## Protein composition of mature goat milk whey (Murciano-Granadina, Capra hircus)

Milk was collected by machine milking from Murciano-Granadina dairy goats in full lactation, pooled across groups of animals, and centrifuged to separate a whey fraction. The whey proteins were digested with trypsin and identified by liquid chromatography–tandem mass spectrometry, with abundance estimated from spectral counts. Mature milk is the reference point against which colostrum, the first secretion after birth that is rich in immune proteins, and transitional milk are compared.

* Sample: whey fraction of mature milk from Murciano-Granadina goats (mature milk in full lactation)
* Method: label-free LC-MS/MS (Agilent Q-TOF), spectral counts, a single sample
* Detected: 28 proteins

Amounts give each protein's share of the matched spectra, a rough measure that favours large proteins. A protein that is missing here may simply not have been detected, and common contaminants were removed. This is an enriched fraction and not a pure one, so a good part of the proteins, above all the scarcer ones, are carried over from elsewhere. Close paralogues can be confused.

* LGB Beta-lactoglobulin  29%
* LALBA Alpha-lactalbumin  14%
* CSN2 Beta-casein  6.3%
* CSN1S2 Alpha-S2-casein  5%
* A0A858NCV3 Alpha-S1-casein  4.9%
* LOC102168428 Serum amyloid A protein  4.7%
* B3VHM9 Albumin  4.4%
* CSN3 Kappa-casein  3.8%
* LOC106503728 Serum amyloid A protein  3.2%
* BTN1A1 Butyrophilin subfamily 1 member A1  2.8%
* B2M Beta-2-microglobulin  2.8%
* H-FABP Fatty acid binding protein 3  2.3%
* SPP1 Secreted phosphoprotein 1  2.1%
* LOC100860781 Serum amyloid A protein  2.1%
* LOC102186944 Odorant-binding protein 4  1.4%
* CST3 Cystatin C  1.1%
* CXCL5 C-X-C motif chemokine  0.92%
* GLYCAM1 Glycosylation-dependent cell adhesion molecule 1  0.92%
* A0A8C2R7S4 Polymeric immunoglobulin receptor  0.92%
* A0A452F074 Ig-like domain-containing protein  0.76%
* C3 Complement C3  0.61%
* SDC2 Syndecan  0.61%
* MAP28 MAP28 protein  0.46%
* A0A8C2NS03 Perilipin  0.46%
* B4GALT1 Beta-1,4-galactosyltransferase  0.46%
* LOC108636060 C-type lectin domain-containing protein  0.46%
* LOC102180194 Secretoglobin family 1D member  0.46%
* A0A8C2RGX9 Fibrinogen alpha chain  0.46%

Beta-lactoglobulin and alpha-lactalbumin, the two major whey proteins of ruminant milk, lead the list, and all four caseins are also detected, since centrifugation does not remove casein completely. Proteins of the milk fat globule membrane, such as butyrophilin, perilipin and glycosylation-dependent cell adhesion molecule 1, appear alongside several serum amyloid A forms and the polymeric immunoglobulin receptor, which carries IgA across the mammary epithelium. The values are each protein's share of the spectra in a single pooled sample, not absolute amounts.